## Ubiquitin proximity labelling by catalytically inactive BirA-TRIM2 C60S versus BirA alone in human HEK293T cells

HEK293T cells were co-transfected with AviTag-ubiquitin and either BirA fused to a catalytically dead TRIM2 or BirA alone, under proteasome inhibition with carfilzomib. The dead TRIM2 carries a C60S substitution that disrupts zinc coordination in its RING domain. Biotinylated ubiquitin conjugates were then captured with streptavidin. The inactive ligase can still bind partners, so labelling here reflects ubiquitinated proteins near TRIM2 rather than its own catalytic activity.

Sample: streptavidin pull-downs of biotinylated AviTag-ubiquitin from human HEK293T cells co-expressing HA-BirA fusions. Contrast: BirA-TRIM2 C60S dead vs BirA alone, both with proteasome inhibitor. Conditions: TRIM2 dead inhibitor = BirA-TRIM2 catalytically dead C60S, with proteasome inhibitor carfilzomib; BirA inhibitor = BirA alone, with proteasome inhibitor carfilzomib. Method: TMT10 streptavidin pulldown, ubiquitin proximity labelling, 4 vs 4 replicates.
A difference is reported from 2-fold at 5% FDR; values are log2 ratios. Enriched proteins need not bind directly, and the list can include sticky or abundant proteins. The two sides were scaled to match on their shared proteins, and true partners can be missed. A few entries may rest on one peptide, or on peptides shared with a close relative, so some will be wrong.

Of 5879 proteins tested, 8 were enriched.

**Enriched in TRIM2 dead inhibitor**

| Gene or accession | Protein name | Log2 ratio | Replicates agreeing |
| --- | --- | --- | --- |
| TRIM2 | Tripartite motif-containing protein 2 | +3.1 | 4/4 |
| KLHL5 | Kelch-like protein 5 | +1.6 | 2/2 |
| POT1 | POT1 protection of telomeres 1 homolog (S. pombe), isoform CRA_a | +1.4 | 4/4 |
| ZNF746 | Zinc finger protein 746 | +1.3 | 2/2 |
| RTL8C | Retrotransposon Gag-like protein 8C | +1.1 | 2/2 |
| A0A087WXI9 | Golgin subfamily A member 6D | +1.1 | 2/2 |
| PSTK | L-seryl-tRNA(Sec) kinase | +1.0 | 2/2 |
| ARHGEF33 | Rho guanine nucleotide exchange factor 33 | +1.0 | 2/2 |

Apart from the bait, a few proteins are enriched, and their changes are modest. They include KLHL5, ZNF746, POT1 and RTL8C.